AGPS (Alkylglycerone-phosphate synthase), Sus scrofa

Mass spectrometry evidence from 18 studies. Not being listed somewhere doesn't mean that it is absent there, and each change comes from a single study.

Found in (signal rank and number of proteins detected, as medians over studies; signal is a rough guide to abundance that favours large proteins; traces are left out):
- anterior pituitary cells: no. 440 of 6400 (1 study)
- cecum: no. 590 of 3500 (1 study)
- stomach fundus: no. 610 of 2400 (1 study)
- proximal colon: no. 830 of 3500 (1 study)
- jejunum: no. 560 of 1300 (1 study)
- jejunum (Sus scrofa domesticus with Porcine epidemic diarrhea virus): no. 550 of 1300 (1 study)
- stomach pylorus: no. 920 of 3000 (1 study)
- IPEC-J2 cells (Sus scrofa with Salmonella enterica): no. 780 of 2100 (1 study)
- ileum: no. 1000 of 3300 (1 study)
- duodenum: no. 1000 of 3500 (1 study)
- jejunum: no. 1200 of 3500 (1 study)
- IPEC-J2 cells: no. 990 of 2000 (1 study)
- pancreatic ductal organoids: no. 2100 of 8300 (1 study)
- liver: no. 1800 of 5600 (1 study)
- distal colon: no. 1400 of 3200 (1 study)
- pancreas: no. 2200 of 6500 (2 studies, 710 to 3700)
- kidney: no. 1600 of 3300 (1 study)
- lung: no. 1600 of 2800 (2 studies, 120 to 3000)
- peripheral blood mononuclear cells: no. 1600 of 2800 (1 study)
- granulosa cells: no. 1800 of 3700 (2 studies, 760 to 2900)
- pituitary gland: no. 2500 of 6400 (1 study)
- lung: no. 2600 of 6100 (1 study)
- left atrium: no. 2800 of 5200 (1 study)
- right atrium: no. 2900 of 5200 (1 study)
- left ventricle: no. 2900 of 5000 (1 study)
- endometrium: no. 3000 of 5100 (1 study)
- right ventricle: no. 3200 of 5000 (1 study)